**Drosophila melanogaster ATP synthase subunit gamma, mitochondrial (ATPsyngamma)**

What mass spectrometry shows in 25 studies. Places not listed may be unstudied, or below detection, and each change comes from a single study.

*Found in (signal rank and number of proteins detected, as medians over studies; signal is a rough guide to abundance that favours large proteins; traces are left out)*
* whole body | #23 of 2500 (4 studies, 21 to 82)
* flight muscle | #37 of 2200 (1 study)
* head | #60 of 4600 (4 studies, 37 to 210)
* female reproductive tract | #61 of 1700 (1 study)
* larva | #130 of 5100 (2 studies, 110 to 150)
* midgut | #91 of 1400 (3 studies, 89 to 140)
* male accessory gland | #93 of 1500 (1 study)
* prepupa | #210 of 6900 (1 study)
* embryo | #110 of 1600 (1 study)
* trachea | #110 of 700 (1 study)
* testis | #490 of 5700 (1 study)
* S2R+ cells | #810 of 4200 (1 study)
* S2 cells | #650 of 1400 (1 study)
* S2 cells (Drosophila melanogaster with Cricket paralysis virus) | #760 of 1400 (1 study)

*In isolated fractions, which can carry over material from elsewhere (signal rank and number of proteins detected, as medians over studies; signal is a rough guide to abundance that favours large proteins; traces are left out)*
* brain, mitochondria | #47 of 2000 (1 study)
* L2-4 cells, final pellet | #92 of 3300 (1 study)
* L2-4 cells, membranes | #120 of 3900 (1 study)
* Kc167 cells, nucleus | #160 of 3600 (1 study)
* S2 cells, lipid droplets | #200 of 4100 (1 study)
* L2-4 cells, soluble nuclear extract | #200 of 3800 (1 study)
* L2-4 cells, chromatin | #290 of 3400 (1 study)
* L2-4 cells, cytoplasm | #410 of 3300 (1 study)
* embryo, nucleus | #920 of 3600 (1 study)

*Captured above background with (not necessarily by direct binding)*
* Golgi Mgat2-TurboID vs cytosolic V5-TurboID labeling, in NeutrAvidin pull-downs of biotinylated proteins from fat body of Drosophila melanogaster larvae 0 h after wing imaginal disc ablation: 2.6× (n=3)
* ER BirA*G3-ER vs cytosolic V5-TurboID labeling, in NeutrAvidin pull-downs of biotinylated proteins from fat body of Drosophila melanogaster larvae 0 h after wing imaginal disc ablation: 2.2× (n=3)
* Myc-GFP-Hakai long pull-down vs Myc-GFP alone, in GFP-trap pull-downs from Drosophila S2R+ cells: quantified only in Hakai long (n=2)
* Myc-GFP-Hakai short pull-down vs Myc-GFP alone, in GFP-trap pull-downs from Drosophila S2R+ cells: quantified only in Hakai short (n=2)
* 5' triphosphate dsRNA vs 5' hydroxyl dsRNA, in nucleic acid affinity pull-downs from lysates of whole Drosophila melanogaster flies: 3.3× (n=3)